**Negative-ion lipids of retina from male Cre-negative control mice**

Male Cre-negative mice served as controls in a study of conditional ABCA1/ABCG1 double knockout in retinal pigment epithelium or macrophages. ABCA1 and ABCG1 are membrane transporters that export cellular cholesterol and phospholipids to apolipoprotein A-I and HDL. Without Cre, both genes remain intact in these animals. The negative-ion mode used here detects free fatty acids and acidic phospholipids especially well.

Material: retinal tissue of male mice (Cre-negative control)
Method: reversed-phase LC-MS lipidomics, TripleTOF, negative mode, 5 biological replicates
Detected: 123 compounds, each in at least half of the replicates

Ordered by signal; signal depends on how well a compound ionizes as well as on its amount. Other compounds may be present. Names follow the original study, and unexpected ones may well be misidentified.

PS 40:6
Arachidonic acid
PS 38:4
FA 18:1
PE 44:12
PC 34:1
PC 32:0
FA 20:0
PC 36:1
PS 44:12
PI 38:4
PC 40:6
PC 38:6
PE 36:1
PE P-38:3
PG 36:2
PG 34:1
FA 18:2
PS 38:3
PS 44:11
PE P-36:3
PC 44:12
PE 42:9
FA 22:0
PE 38:3
PC 38:4
PS 36:2
PE P-34:1
PC 32:1
PC 36:4
PC 34:2
PC 36:2
PG 38:4
FA 20:1
PS 40:4
PI 36:4
PC 38:5
PE P-34:2
PE 42:10
PS 44:10
PE 36:3
FA 20:2
PS 38:5
PG 40:6
PC 36:3
PG 44:12
PC 38:3
PE 44:10
PC 40:7
PE P-42:5
FA 22:1
PG 36:4
PC 30:0
FA 24:0
PC 36:0
PC 38:2
Cer 18:1;O2/18:0
PS 34:1
PE P-32:0
PC 38:1
PG 38:6
PC 31:0
PC 35:1
PE 42:6
Cer 18:1;O2/16:0
PC 37:6
PE 38:1
PC 33:1
PS 40:7
PE 32:0
PE 40:9
PG 38:5
PG 36:3
PG 32:0
PC 34:3
PC 40:4
PE P-38:1
PE 36:0
PE P-32:1
PS 42:7
PE P-38:2
PC 36:5
PG 44:11
PC 39:6
PE 41:6
FA 22:3
PS 36:4
PI 36:2
FA 24:1
PS 38:6
PS 42:9
PS 42:10
PG 40:7
PC 42:6
PC 36:6
PG 34:2
PE 37:4
FA 22:2
PS 42:11
PS 42:6
PC 33:2
PG 42:10
PC 37:4
PG 40:8
PC 32:2
PS 40:8
CL 74:7
CL 72:4
PS 34:2
PC 42:7
PG 36:5
PG 33:0
CL 72:5
PC 40:2
PG 42:9
PE 35:0
PC 28:0
PG 44:10
CL 70:3
PE 40:10
CL 76:11
PE 35:4
FA 24:3

Polyunsaturated phospholipids typical of photoreceptor membranes are prominent, among them PS 40:6, PE 44:12 and PS 44:12, which likely carry docosahexaenoic acid. Arachidonic acid-containing PS 38:4 and PI 38:4 also rank high. The free fatty acids in this list may partly reflect lipolysis after dissection.